Proteins co-purifying with GFP-tagged VPS39 compared with GFP alone in uninfected pig WSL cells [1-155 of 311]

VPS39 is a subunit of the HOPS tethering complex, which drives late endosome and lysosome fusion, and it also takes part in contacts between vacuoles or lysosomes and mitochondria. Wild-boar lung-derived WSL cells stably expressing porcine VPS39 with a C-terminal GFP tag were lysed, and GFP-trap beads were used to pull down the bait with its associated proteins. Cells expressing GFP alone were processed the same way to give the background of proteins that bind beads or the tag. These cells were not infected, so this is the baseline interactome used for comparison with African swine fever virus infection.

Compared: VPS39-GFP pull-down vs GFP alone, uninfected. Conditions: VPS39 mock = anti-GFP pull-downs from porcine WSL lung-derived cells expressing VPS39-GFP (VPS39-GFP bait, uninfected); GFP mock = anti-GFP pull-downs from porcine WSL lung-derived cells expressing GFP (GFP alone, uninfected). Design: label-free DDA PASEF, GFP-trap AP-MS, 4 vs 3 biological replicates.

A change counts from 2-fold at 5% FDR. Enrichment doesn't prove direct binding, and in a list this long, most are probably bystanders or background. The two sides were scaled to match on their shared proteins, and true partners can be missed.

Of 1115 proteins tested, 311 were enriched.

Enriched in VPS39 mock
{"id": "ENSSSCP00000041838", "protein_name": "ENSSSCG00000010340 peroxiredoxin like 2A - VGNC Symbol VGNC:91892", "fold_change": "110-fold", "q": "2e-06"}
{"id": "ENSSSCP00000044214", "protein_name": "ENSSSCG00000010214 cyclin dependent kinase 1 - NCBI gene (formerly Entrezgene) 100155762", "fold_change": "85-fold", "q": "3e-07"}
{"id": "ENSSSCP00000066842", "protein_name": "ENSSSCG00000009898 GCN1 activator of EIF2AK4 - VGNC Symbol VGNC:88390", "fold_change": "44-fold", "q": "1e-06"}
{"id": "ENSSSCP00000017885", "protein_name": "ENSSSCG00000016877 nicotinamide nucleotide transhydrogenase - HGNC:7863", "fold_change": "37-fold", "q": "1e-06"}
{"id": "ENSSSCP00000051172", "protein_name": "ENSSSCG00000040634 endoplasmic reticulum protein 44 - VGNC Symbol VGNC:87783", "fold_change": "35-fold", "q": "2e-06"}
{"id": "ENSSSCP00000066087", "protein_name": "ENSSSCG00000017168 septin 9 - VGNC Symbol VGNC:92726", "fold_change": "31-fold", "q": "9e-06"}
{"id": "ATP5F1A", "protein_name": "ATP synthase F(1) complex subunit alpha, mitochondrial", "fold_change": "29-fold", "q": "2e-06"}
{"id": "ENSSSCP00000034386", "protein_name": "ENSSSCG00000039782 stomatin like 2 - VGNC Symbol VGNC:93567", "fold_change": "27-fold", "q": "1e-05"}
{"id": "ENSSSCP00000018226", "protein_name": "ENSSSCG00000017203 galactokinase 1 - VGNC Symbol VGNC:88326", "fold_change": "25-fold", "q": "2e-05"}
{"id": "ENSSSCP00000025052", "protein_name": "ENSSSCG00000028978 carbamoyl-phosphate synthetase 2 aspartate transcarbamylase and dihydroorotase - VGNC Symbol VGNC:97042", "fold_change": "23-fold", "q": "7e-06"}
{"id": "ENSSSCP00000026257", "protein_name": "ENSSSCG00000027946 major vault protein - VGNC Symbol VGNC:90491", "fold_change": "23-fold", "q": "2e-05"}
{"id": "ENSSSCP00000050669", "protein_name": "ENSSSCG00000032180 minichromosome maintenance complex component 7 - VGNC Symbol VGNC:90076", "fold_change": "22-fold", "q": "2e-05"}
{"id": "ENSSSCP00000040607", "protein_name": "ENSSSCG00000034086 ATP synthase F1 subunit gamma - VGNC Symbol VGNC:96463", "fold_change": "21-fold", "q": "2e-05"}
{"id": "ENSSSCP00000017650", "protein_name": "ENSSSCG00000016661 septin 7 - VGNC Symbol VGNC:92724", "fold_change": "21-fold", "q": "3e-05"}
{"id": "ENSSSCP00000025588", "protein_name": "ENSSSCG00000024752 aldehyde dehydrogenase 4 family member A1 - VGNC Symbol VGNC:85240", "fold_change": "19-fold", "q": "1e-05"}
{"id": "ENSSSCP00000000432", "protein_name": "ENSSSCG00000000405 of 1 Hsap:ATP synthase F1 subunit beta - HGNC:830", "fold_change": "18-fold", "q": "8e-06"}
{"id": "ENSSSCP00000051116", "protein_name": "ENSSSCG00000039390 eukaryotic translation initiation factor 3 subunit B - HGNC:3280", "fold_change": "17-fold", "q": 0.001}
{"id": "ENSSSCP00000022897", "protein_name": "ENSSSCG00000028197 phosphofructokinase liver type - VGNC Symbol VGNC:91337", "fold_change": "17-fold", "q": "2e-05"}
{"id": "ENSSSCP00000067825", "protein_name": "ENSSSCG00000007952 TNF receptor associated protein 1 - VGNC Symbol VGNC:94371", "fold_change": "16-fold", "q": "3e-05"}
{"id": "ENSSSCP00000011182", "protein_name": "ENSSSCG00000010495 aldehyde dehydrogenase 18 family member A1 - VGNC Symbol VGNC:85237", "fold_change": "16-fold", "q": "7e-05"}
{"id": "ENSSSCP00000022034", "protein_name": "ENSSSCG00000020666 EH domain containing 4 - VGNC Symbol VGNC:87598", "fold_change": "15-fold", "q": "2e-05"}
{"id": "ENSSSCP00000053665", "protein_name": "ENSSSCG00000017694 acetyl-CoA carboxylase alpha - VGNC Symbol VGNC:84997", "fold_change": "15-fold", "q": "3e-05"}
{"id": "ENSSSCP00000067806", "protein_name": "ENSSSCG00000014411 leucyl-tRNA synthetase 1 - VGNC Symbol VGNC:89643", "fold_change": "13-fold", "q": 0.0005}
{"id": "ENSSSCP00000043346", "protein_name": "ENSSSCG00000029005 karyopherin subunit alpha 2 - VGNC Symbol VGNC:89561", "fold_change": "12-fold", "q": "1e-05"}
{"id": "ENSSSCP00000065643", "protein_name": "ENSSSCG00000024564 inner membrane mitochondrial protein - VGNC Symbol VGNC:89124", "fold_change": "12-fold", "q": "2e-06"}
{"id": "ENSSSCP00000048820", "protein_name": "ENSSSCG00000036014 ribosomal protein lateral stalk subunit P0 - NCBI gene (formerly Entrezgene) 100049695", "fold_change": "12-fold", "q": "2e-05"}
{"id": "ENSSSCP00000053326", "protein_name": "ENSSSCG00000040738 dynein cytoplasmic 1 heavy chain 1 - HGNC:2961", "fold_change": "12-fold", "q": "2e-06"}
{"id": "ENSSSCP00000020740", "protein_name": "ENSSSCG00000028019 leucine rich repeat containing 59 - VGNC Symbol VGNC:98082", "fold_change": "12-fold", "q": 0.0002}
{"id": "ENSSSCP00000026071", "protein_name": "ENSSSCG00000025534 chromosome segregation 1 like - VGNC Symbol VGNC:96039", "fold_change": "11-fold", "q": 0.003}
{"id": "ENSSSCP00000032503", "protein_name": "ENSSSCG00000032031 glutaminyl-tRNA synthetase 1 - VGNC Symbol VGNC:92024", "fold_change": "10-fold", "q": 0.0001}
{"id": "HADHA", "protein_name": "Trifunctional enzyme subunit alpha, mitochondrial", "fold_change": "10-fold", "q": "2e-05"}
{"id": "ENSSSCP00000018989", "protein_name": "ENSSSCG00000017924 proline glutamate and leucine rich protein 1 - VGNC Symbol VGNC:91310", "fold_change": "9.8-fold", "q": "5e-05"}
{"id": "CRYAB", "protein_name": "Alpha-crystallin B chain", "fold_change": "9.8-fold", "q": "8e-06"}
{"id": "ENSSSCP00000021697", "protein_name": "ENSSSCG00000023318 methionyl-tRNA synthetase 1 - VGNC Symbol VGNC:90028", "fold_change": "9.8-fold", "q": 0.0001}
{"id": "ENSSSCP00000040335", "protein_name": "ENSSSCG00000009916 acyl-CoA dehydrogenase short chain - VGNC Symbol VGNC:97862", "fold_change": "9.6-fold", "q": "1e-05"}
{"id": "ENSSSCP00000036377", "protein_name": "ENSSSCG00000005038 proteasome 26S subunit ATPase 6 - VGNC Symbol VGNC:91917", "fold_change": "9.6-fold", "q": "6e-05"}
{"id": "ENSSSCP00000029885", "protein_name": "ENSSSCG00000027127 mitogen-activated protein kinase kinase 2 - VGNC Symbol VGNC:100166", "fold_change": "9-fold", "q": 0.003}
{"id": "ATP2A2", "protein_name": "Sarcoplasmic/endoplasmic reticulum calcium ATPase 2", "fold_change": "8.4-fold", "q": 0.0006}
{"id": "ENSSSCP00000040877", "protein_name": "ENSSSCG00000011822 OPA1 mitochondrial dynamin like GTPase - VGNC Symbol VGNC:91045", "fold_change": "8.3-fold", "q": 0.001}
{"id": "ENSSSCP00000037472", "protein_name": "ENSSSCG00000010204 BicC family RNA binding protein 1 - VGNC Symbol VGNC:85817", "fold_change": "8.3-fold", "q": 0.0007}
{"id": "ENSSSCP00000029386", "protein_name": "ENSSSCG00000026806 DExH-box helicase 9 - VGNC Symbol VGNC:87299", "fold_change": "8.3-fold", "q": 0.0001}
{"id": "ENSSSCP00000016354", "protein_name": "ENSSSCG00000015424 proteasome 26S subunit ATPase 2 - VGNC Symbol VGNC:91913", "fold_change": "8-fold", "q": "1e-06"}
{"id": "ENSSSCP00000040188", "protein_name": "ENSSSCG00000027827 UDP-galactose-4-epimerase - VGNC Symbol VGNC:88325", "fold_change": "7.9-fold", "q": "3e-05"}
{"id": "ENSSSCP00000032416", "protein_name": "ENSSSCG00000046387 proteasome 26S subunit non-ATPase 2 - NCBI gene (formerly Entrezgene) 100627568", "fold_change": "7.8-fold", "q": "7e-05"}
{"id": "VDAC2", "protein_name": "Non-selective voltage-gated ion channel VDAC2", "fold_change": "7.7-fold", "q": 0.0001}
{"id": "ENSSSCP00000069413", "protein_name": "ENSSSCG00000002722 DEAD-box helicase 19B - HGNC:2742", "fold_change": "7.7-fold", "q": 0.0003}
{"id": "ENSSSCP00000056573", "protein_name": "ENSSSCG00000012583 acyl-CoA synthetase long chain family member 4 - VGNC Symbol VGNC:85033", "fold_change": "7.6-fold", "q": 0.0006}
{"id": "ENSSSCP00000013421", "protein_name": "ENSSSCG00000012623 solute carrier family 25 member 5 - VGNC Symbol VGNC:93022", "fold_change": "7.5-fold", "q": "6e-05"}
{"id": "ENSSSCP00000041699", "protein_name": "ENSSSCG00000000522 nucleosome assembly protein 1 like 1 - VGNC Symbol VGNC:90576", "fold_change": "7.5-fold", "q": 0.002}
{"id": "ENSSSCP00000074250", "protein_name": "ENSSSCG00000023983 alkylglycerone phosphate synthase - VGNC Symbol VGNC:96267", "fold_change": "7.2-fold", "q": 0.003}
{"id": "ENSSSCP00000072125", "protein_name": "ENSSSCG00000025881 pyruvate dehydrogenase E1 subunit beta - VGNC Symbol VGNC:91269", "fold_change": "7.1-fold", "q": 0.0008}
{"id": "ENSSSCP00000036344", "protein_name": "ENSSSCG00000026153 acetyl-CoA acetyltransferase 1 - VGNC Symbol VGNC:85004", "fold_change": "6.9-fold", "q": 0.0006}
{"id": "ENSSSCP00000003916", "protein_name": "ENSSSCG00000003612 eukaryotic translation initiation factor 3 subunit I - VGNC Symbol VGNC:97046", "fold_change": "6.9-fold", "q": "4e-05"}
{"id": "ENSSSCP00000058218", "protein_name": "ENSSSCG00000038950 valyl-tRNA synthetase 1 - VGNC Symbol VGNC:94800", "fold_change": "6.8-fold", "q": "1e-06"}
{"id": "RPS17", "protein_name": "Small ribosomal subunit protein eS17", "fold_change": "6.8-fold", "q": 0.001}
{"id": "ENSSSCP00000040878", "protein_name": "ENSSSCG00000034786 3-hydroxyacyl-CoA dehydratase 2 - VGNC Symbol VGNC:88766", "fold_change": "6.8-fold", "q": 0.0002}
{"id": "ENSSSCP00000013713", "protein_name": "ENSSSCG00000012896 NADH:ubiquinone oxidoreductase core subunit V1 - VGNC Symbol VGNC:90657", "fold_change": "6.6-fold", "q": 0.0001}
{"id": "ENSSSCP00000054780", "protein_name": "ENSSSCG00000011612 ribophorin I - VGNC Symbol VGNC:92430", "fold_change": "6.5-fold", "q": "2e-05"}
{"id": "ENSSSCP00000022764", "protein_name": "ENSSSCG00000024168 aminoacyl tRNA synthetase complex interacting multifunctional protein 1 - VGNC Symbol VGNC:85202", "fold_change": "6.5-fold", "q": 0.0007}
{"id": "ENSSSCP00000016267", "protein_name": "ENSSSCG00000015340 asparagine synthetase (glutamine-hydrolyzing) - NCBI gene (formerly Entrezgene) 100312961", "fold_change": "6.4-fold", "q": 0.0001}
{"id": "FLOT1", "protein_name": "Flotillin-1", "fold_change": "6.4-fold", "q": "7e-05"}
{"id": "ENSSSCP00000007354", "protein_name": "ENSSSCG00000006899 ribosomal protein L5 - NCBI gene (formerly Entrezgene) 100135671", "fold_change": "6.3-fold", "q": 0.0004}
{"id": "ENSSSCP00000049299", "protein_name": "ENSSSCG00000034617 ribosomal protein S27a - VGNC Symbol VGNC:92438", "fold_change": "6.3-fold", "q": 0.002}
{"id": "ENSSSCP00000045513", "protein_name": "ENSSSCG00000032472 solute carrier family 25 member 11 - VGNC Symbol VGNC:92991", "fold_change": "6.2-fold", "q": "2e-05"}
{"id": "ENSSSCP00000061423", "protein_name": "ENSSSCG00000017822 replication protein A1 - VGNC Symbol VGNC:92413", "fold_change": "6.2-fold", "q": 0.001}
{"id": "ENSSSCP00000022087", "protein_name": "ENSSSCG00000026395 threonyl-tRNA synthetase 2 mitochondrial - VGNC Symbol VGNC:96766", "fold_change": "6.2-fold", "q": 0.004}
{"id": "ENSSSCP00000025943", "protein_name": "ENSSSCG00000007721 ral transcription factor IIi - VGNC Symbol VGNC:88736", "fold_change": "6.2-fold", "q": 0.002}
{"id": "ENSSSCP00000023921", "protein_name": "ENSSSCG00000026025 3-hydroxy-3-methylglutaryl-CoA lyase - VGNC Symbol VGNC:88904", "fold_change": "6.2-fold", "q": 0.002}
{"id": "ENSSSCP00000073658", "protein_name": "ENSSSCG00000000145 myosin heavy chain 9 - VGNC Symbol VGNC:90512", "fold_change": "6.1-fold", "q": 0.002}
{"id": "ENSSSCP00000056958", "protein_name": "ENSSSCG00000034379 mitogen-activated protein kinase kinase 3 - VGNC Symbol VGNC:99012", "fold_change": "6.1-fold", "q": 0.007}
{"id": "ENSSSCP00000073788", "protein_name": "ENSSSCG00000010821 glutamyl-prolyl-tRNA synthetase 1 - VGNC Symbol VGNC:96283", "fold_change": "6.1-fold", "q": "3e-05"}
{"id": "RPL23", "protein_name": "Large ribosomal subunit protein uL14", "fold_change": "5.9-fold", "q": 0.006}
{"id": "ENSSSCP00000039009", "protein_name": "ENSSSCG00000008068 isoleucyl-tRNA synthetase 1 - HGNC:5330", "fold_change": "5.7-fold", "q": 0.001}
{"id": "ENSSSCP00000071730", "protein_name": "ENSSSCG00000006824 G protein subunit alpha i3 - VGNC Symbol VGNC:88523", "fold_change": "5.7-fold", "q": 0.0005}
{"id": "ENSSSCP00000072192", "protein_name": "ENSSSCG00000016545 coiled-coil-helix-coiled-coil-helix domain containing 3 - NCBI gene (formerly Entrezgene) 414383", "fold_change": "5.7-fold", "q": 0.0001}
{"id": "ENSSSCP00000033514", "protein_name": "ENSSSCG00000011214 N-glycanase 1 - VGNC Symbol VGNC:90734", "fold_change": "5.6-fold", "q": 0.03}
{"id": "ENSSSCP00000021647", "protein_name": "ENSSSCG00000029944 fatty acid synthase - VGNC Symbol VGNC:88016", "fold_change": "5.5-fold", "q": "3e-05"}

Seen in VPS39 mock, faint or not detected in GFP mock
{"id": "ENSSSCP00000005101", "protein_name": "ENSSSCG00000004731 VPS39 subunit of HOPS complex - VGNC Symbol VGNC:94854", "replicates_detected": "4/4"}
{"id": "ENSSSCP00000068686", "protein_name": "ENSSSCG00000021821 myosin IC - VGNC Symbol VGNC:90526", "replicates_detected": "4/4"}
{"id": "ENSSSCP00000005492", "protein_name": "ENSSSCG00000005110 spectrin repeat containing nuclear envelope protein 2 - VGNC Symbol VGNC:93662", "replicates_detected": "4/4"}
{"id": "ENSSSCP00000073271", "protein_name": "ENSSSCG00000007845 ubiquinol-cytochrome c reductase core protein 2 - VGNC Symbol VGNC:94729", "replicates_detected": "4/4"}
{"id": "ENSSSCP00000049531", "protein_name": "ENSSSCG00000031918 cytochrome c1 - VGNC Symbol VGNC:87126", "replicates_detected": "4/4"}
{"id": "ENSSSCP00000034769", "protein_name": "ENSSSCG00000021464 sterol O-acyltransferase 1 - VGNC Symbol VGNC:93327", "replicates_detected": "4/4"}
{"id": "ENSSSCP00000006947", "protein_name": "ENSSSCG00000006520 secretory carrier membrane protein 3 - VGNC Symbol VGNC:92607", "replicates_detected": "4/4"}
{"id": "ENSSSCP00000065356", "protein_name": "ENSSSCG00000014791 ribonucleotide reductase catalytic subunit M1 - VGNC Symbol VGNC:92461", "replicates_detected": "4/4"}
{"id": "ENSSSCP00000011737", "protein_name": "ENSSSCG00000011003 NADH:ubiquinone oxidoreductase subunit B6 - NCBI gene (formerly Entrezgene) 733605", "replicates_detected": "4/4"}
{"id": "ENSSSCP00000027504", "protein_name": "ENSSSCG00000022005 sideroflexin 3 - VGNC Symbol VGNC:92785", "replicates_detected": "4/4"}
{"id": "VDAC1", "protein_name": "Non-selective voltage-gated ion channel VDAC1", "replicates_detected": "4/4"}
{"id": "ENSSSCP00000017323", "protein_name": "ENSSSCG00000016349 NADH:ubiquinone oxidoreductase subunit A10 - VGNC Symbol VGNC:96435", "replicates_detected": "4/4"}
{"id": "ENSSSCP00000056763", "protein_name": "ENSSSCG00000001518 inositol 1 4 5-trisphosphate receptor type 3 - VGNC Symbol VGNC:89254", "replicates_detected": "4/4"}
{"id": "ENSSSCP00000055209", "protein_name": "ENSSSCG00000039265 cytochrome c oxidase subunit 6A1 - VGNC Symbol VGNC:86925", "replicates_detected": "4/4"}
{"id": "ENSSSCP00000057643", "protein_name": "ENSSSCG00000003413 mechanistic target of rapamycin kinase - VGNC Symbol VGNC:90466", "replicates_detected": "4/4"}
{"id": "ENSSSCP00000074552", "protein_name": "ENSSSCG00000015784 acyl-CoA synthetase long chain family member 1 - VGNC Symbol VGNC:96294", "replicates_detected": "4/4"}
{"id": "ENSSSCP00000055731", "protein_name": "ENSSSCG00000035238 ELOVL fatty acid elongase 1 - VGNC Symbol VGNC:87657", "replicates_detected": "4/4"}
{"id": "ENSSSCP00000060653", "protein_name": "ENSSSCG00000029279 G protein subunit alpha 11 - VGNC Symbol VGNC:88517", "replicates_detected": "4/4"}
{"id": "ENSSSCP00000070801", "protein_name": "ENSSSCG00000013017 EH domain containing 1 - VGNC Symbol VGNC:87595", "replicates_detected": "4/4"}
{"id": "ENSSSCP00000067108", "protein_name": "ENSSSCG00000000951 cysteine and glycine rich protein 2 - VGNC Symbol VGNC:103226", "replicates_detected": "4/4"}
{"id": "ENSSSCP00000039841", "protein_name": "ENSSSCG00000021890 G protein subunit beta 1 - VGNC Symbol VGNC:88529", "replicates_detected": "4/4"}
{"id": "ENSSSCP00000056756", "protein_name": "ENSSSCG00000037455 NADH:ubiquinone oxidoreductase core subunit S8 - VGNC Symbol VGNC:90656", "replicates_detected": "4/4"}
{"id": "ENSSSCP00000005123", "protein_name": "ENSSSCG00000004751 calcineurin like EF-hand protein 1 - VGNC Symbol VGNC:86657", "replicates_detected": "4/4"}
{"id": "DCTN1", "protein_name": "Dynactin subunit 1", "replicates_detected": "4/4"}
{"id": "ENSSSCP00000031967", "protein_name": "ENSSSCG00000038947 heteroous nuclear ribonucleoprotein C - NCBI gene (formerly Entrezgene) 100626496", "replicates_detected": "4/4"}
{"id": "ENSSSCP00000011378", "protein_name": "ENSSSCG00000010679 eukaryotic translation initiation factor 3 subunit A - VGNC Symbol VGNC:87615", "replicates_detected": "4/4"}
{"id": "ENSSSCP00000039542", "protein_name": "ENSSSCG00000040859 LLGL scribble cell polarity complex component 1 - VGNC Symbol VGNC:89746", "replicates_detected": "4/4"}
{"id": "ENSSSCP00000009107", "protein_name": "ENSSSCG00000026465 BRISC and BRCA1 A complex member 2 - VGNC Symbol VGNC:85739", "replicates_detected": "4/4"}
{"id": "ENSSSCP00000000968", "protein_name": "ENSSSCG00000000905 NADH:ubiquinone oxidoreductase subunit A12 - VGNC Symbol VGNC:103305", "replicates_detected": "4/4"}
{"id": "ENSSSCP00000060387", "protein_name": "ENSSSCG00000028007 RNA polymerase I and III subunit C - VGNC Symbol VGNC:91644", "replicates_detected": "4/4"}
{"id": "ENSSSCP00000037700", "protein_name": "ENSSSCG00000017877 ankyrin repeat and FYVE domain containing 1 - VGNC Symbol VGNC:85314", "replicates_detected": "4/4"}
{"id": "ENSSSCP00000006686", "protein_name": "ENSSSCG00000006273 minichromosome maintenance complex component 4 - VGNC Symbol VGNC:90075", "replicates_detected": "4/4"}
{"id": "ENSSSCP00000045121", "protein_name": "ENSSSCG00000026612 translocase of inner mitochondrial membrane 50 - VGNC Symbol VGNC:93991", "replicates_detected": "4/4"}
{"id": "ENSSSCP00000058556", "protein_name": "ENSSSCG00000031913 NADH:ubiquinone oxidoreductase subunit B4 - VGNC Symbol VGNC:90647", "replicates_detected": "4/4"}
{"id": "ENSSSCP00000040250", "protein_name": "ENSSSCG00000011408 zinc finger MYND-type containing 10 - VGNC Symbol VGNC:95186", "replicates_detected": "4/4"}
{"id": "ENSSSCP00000036705", "protein_name": "ENSSSCG00000023391 lon peptidase 2 peroxisomal - VGNC Symbol VGNC:89776", "replicates_detected": "4/4"}
{"id": "ENSSSCP00000061533", "protein_name": "ENSSSCG00000010116 solute carrier family 25 member 1 - VGNC Symbol VGNC:92990", "replicates_detected": "4/4"}
{"id": "ENSSSCP00000011319", "protein_name": "ENSSSCG00000010625 structural maintenance of chromosomes 3 - VGNC Symbol VGNC:93239", "replicates_detected": "4/4"}
{"id": "ENSSSCP00000012823", "protein_name": "ENSSSCG00000012042 ATP synthase peripheral stalk subunit OSCP - NCBI gene (formerly Entrezgene) 733678", "replicates_detected": "4/4"}
{"id": "ENSSSCP00000002945", "protein_name": "ENSSSCG00000002729 VAC14 component of PIKFYVE complex - VGNC Symbol VGNC:98405", "replicates_detected": "4/4"}
{"id": "ENSSSCP00000043061", "protein_name": "ENSSSCG00000003505 dolichyl-diphosphooligosaccharide--protein glycosyltransferase non-catalytic subunit - VGNC Symbol VGNC:87211", "replicates_detected": "4/4"}
{"id": "ENSSSCP00000000577", "protein_name": "ENSSSCG00000000547 mitochondrial ribosomal protein S35 - VGNC Symbol VGNC:103303", "replicates_detected": "4/4"}
{"id": "ENSSSCP00000060242", "protein_name": "ENSSSCG00000012459 apolipoprotein O like - HGNC:24009", "replicates_detected": "4/4"}
{"id": "ENSSSCP00000040247", "protein_name": "ENSSSCG00000039480 ER lipid raft associated 2 - VGNC Symbol VGNC:95586", "replicates_detected": "4/4"}
{"id": "ENSSSCP00000018942", "protein_name": "ENSSSCG00000017882 MYB binding protein 1a - VGNC Symbol VGNC:90497", "replicates_detected": "4/4"}
{"id": "ENSSSCP00000016018", "protein_name": "ENSSSCG00000046892 ATP synthase membrane subunit g - NCBI gene (formerly Entrezgene) 396956", "replicates_detected": "4/4"}
{"id": "ENSSSCP00000054948", "protein_name": "ENSSSCG00000005614 niban apoptosis regulator 2 - VGNC Symbol VGNC:90741", "replicates_detected": "4/4"}
{"id": "ENSSSCP00000052911", "protein_name": "ENSSSCG00000003566 nuclear distribution C dynein complex regulator - VGNC Symbol VGNC:90948", "replicates_detected": "4/4"}
{"id": "ENSSSCP00000007635", "protein_name": "ENSSSCG00000007173 isocitrate dehydrogenase (NAD(+)) 3 non-catalytic subunit beta - NCBI gene (formerly Entrezgene) 733641", "replicates_detected": "4/4"}
{"id": "ENSSSCP00000052867", "protein_name": "ENSSSCG00000012325 structural maintenance of chromosomes 1A - VGNC Symbol VGNC:93236", "replicates_detected": "4/4"}
{"id": "ENSSSCP00000064754", "protein_name": "ENSSSCG00000022126 epidermal growth factor receptor - VGNC Symbol VGNC:87587", "replicates_detected": "4/4"}
{"id": "ENSSSCP00000002634", "protein_name": "ENSSSCG00000002433 proteasome 26S subunit ATPase 1 - VGNC Symbol VGNC:91912", "replicates_detected": "4/4"}
{"id": "ENSSSCP00000040023", "protein_name": "ENSSSCG00000003377 acyl-CoA thioesterase 7 - VGNC Symbol VGNC:96893", "replicates_detected": "4/4"}
{"id": "ENSSSCP00000003349", "protein_name": "ENSSSCG00000003093 symplekin - VGNC Symbol VGNC:93658", "replicates_detected": "4/4"}
{"id": "ENSSSCP00000023298", "protein_name": "ENSSSCG00000028748 NDC1 transmembrane nucleoporin - VGNC Symbol VGNC:90622", "replicates_detected": "4/4"}
{"id": "ENSSSCP00000003344", "protein_name": "ENSSSCG00000003089 translocase of outer mitochondrial membrane 40 - VGNC Symbol VGNC:94305", "replicates_detected": "4/4"}
{"id": "ENSSSCP00000052481", "protein_name": "ENSSSCG00000039843 importin 9 - VGNC Symbol VGNC:95913", "replicates_detected": "4/4"}
{"id": "ENSSSCP00000015200", "protein_name": "ENSSSCG00000014289 ubiquinol-cytochrome c reductase complex III subunit VII - VGNC Symbol VGNC:94730", "replicates_detected": "4/4"}
{"id": "ENSSSCP00000023826", "protein_name": "ENSSSCG00000008452 leucine rich pentatricopeptide repeat containing - VGNC Symbol VGNC:89824", "replicates_detected": "4/4"}
{"id": "ENSSSCP00000052173", "protein_name": "ENSSSCG00000012842 ribosomal protein lateral stalk subunit P2 - NCBI gene (formerly Entrezgene) 100513643", "replicates_detected": "4/4"}
{"id": "ENSSSCP00000073361", "protein_name": "ENSSSCG00000008127 small nuclear ribonucleoprotein U5 subunit 200 - HGNC:30859", "replicates_detected": "4/4"}
{"id": "ENSSSCP00000045685", "protein_name": "ENSSSCG00000007275 RALY heteroous nuclear ribonucleoprotein - VGNC Symbol VGNC:95709", "replicates_detected": "4/4"}
{"id": "ENSSSCP00000057600", "protein_name": "ENSSSCG00000009233 glycerol-3-phosphate acyltransferase 3 - VGNC Symbol VGNC:88572", "replicates_detected": "4/4"}
{"id": "ENSSSCP00000073343", "protein_name": "ENSSSCG00000016323 COP9 signalosome subunit 8 - VGNC Symbol VGNC:96040", "replicates_detected": "4/4"}
{"id": "ENSSSCP00000021799", "protein_name": "ENSSSCG00000024864 ataxin 10 - VGNC Symbol VGNC:85688", "replicates_detected": "4/4"}
{"id": "ENSSSCP00000020170", "protein_name": "ENSSSCG00000023080 tripeptidyl peptidase 1 - VGNC Symbol VGNC:94342", "replicates_detected": "4/4"}
{"id": "ENSSSCP00000052228", "protein_name": "ENSSSCG00000012758 NAD(P) dependent steroid dehydrogenase-like - NCBI gene (formerly Entrezgene) 100157894", "replicates_detected": "4/4"}
{"id": "ENSSSCP00000018081", "protein_name": "ENSSSCG00000017066 gem nuclear organelle associated protein 5 - VGNC Symbol VGNC:88413", "replicates_detected": "4/4"}
{"id": "ENSSSCP00000006446", "protein_name": "ENSSSCG00000006033 eukaryotic translation initiation factor 3 subunit E - VGNC Symbol VGNC:87617", "replicates_detected": "4/4"}
{"id": "ENSSSCP00000032328", "protein_name": "ENSSSCG00000021427 dynactin subunit 4 - VGNC Symbol VGNC:99635", "replicates_detected": "4/4"}
{"id": "ENSSSCP00000020361", "protein_name": "ENSSSCG00000015135 sortilin related receptor 1 - HGNC:11185", "replicates_detected": "4/4"}
{"id": "ENSSSCP00000070597", "protein_name": "ENSSSCG00000012172 acyl-CoA thioesterase 9 - VGNC Symbol VGNC:85019", "replicates_detected": "4/4"}
{"id": "ENSSSCP00000040462", "protein_name": "ENSSSCG00000025187 transmembrane protein 126A - NCBI gene (formerly Entrezgene) 100627094", "replicates_detected": "4/4"}
{"id": "ENSSSCP00000042829", "protein_name": "ENSSSCG00000008986 septin 11 - VGNC Symbol VGNC:92720", "replicates_detected": "4/4"}
{"id": "ENSSSCP00000015563", "protein_name": "ENSSSCG00000014633 caveolae associated protein 3 - VGNC Symbol VGNC:86218", "replicates_detected": "4/4"}
{"id": "ENSSSCP00000071961", "protein_name": "ENSSSCG00000014280 of 2 Hsap:RAD50 double strand break repair protein - HGNC:9816", "replicates_detected": "4/4"}
{"id": "ENSSSCP00000022678", "protein_name": "ENSSSCG00000029183 SEC11 homolog A signal peptidase complex subunit - HGNC:17718", "replicates_detected": "4/4"}
{"id": "ENSSSCP00000022054", "protein_name": "ENSSSCG00000030328 NADH:ubiquinone oxidoreductase subunit B10 - VGNC Symbol VGNC:90644", "replicates_detected": "4/4"}

Enriched proteins include many mitochondrial membrane components: ATP synthase F1 subunits alpha, beta and gamma, complex III core protein and cytochrome c1, complex I subunits NDUFB6 and NDUFA1, the outer-membrane channel VDAC1, and sideroflexin 3, stomatin-like 2 and TMEM126A. This fits the role of VPS39 at vacuole–mitochondria contact sites. The bait is overexpressed and the list is co-purification over a GFP control, so many partners are likely indirect or part of larger complexes and not direct binders.